== DNA-directed RNA polymerases IV and V subunit 2 (NRPD2), Arabidopsis thaliana ==

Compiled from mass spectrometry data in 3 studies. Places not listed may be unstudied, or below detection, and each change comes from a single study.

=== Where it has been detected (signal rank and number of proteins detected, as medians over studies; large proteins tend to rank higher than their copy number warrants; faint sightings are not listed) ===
• embryo; #1300 of 1900 (1 study)

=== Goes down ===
• seeds of Arabidopsis thaliana accession Cvi-0 vs seeds of Arabidopsis thaliana accession Col-0 | Cvi-0 vs Col-0, imbibed seeds, monosomal fraction | 2.8-fold (n=3)
• seeds of Arabidopsis thaliana accession Cvi-0 vs seeds of Arabidopsis thaliana accession Col-0 | Cvi-0 vs Col-0, imbibed seeds, polysomal fraction | 3.4-fold (n=3)

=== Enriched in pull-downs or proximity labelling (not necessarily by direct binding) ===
• anti-FLAG pull-downs from flowers of Arabidopsis thaliana | NRPD1-3xFLAG pull-down vs nrpd1-3 mutant without tag | quantified only in NRPD1 WT (n=3)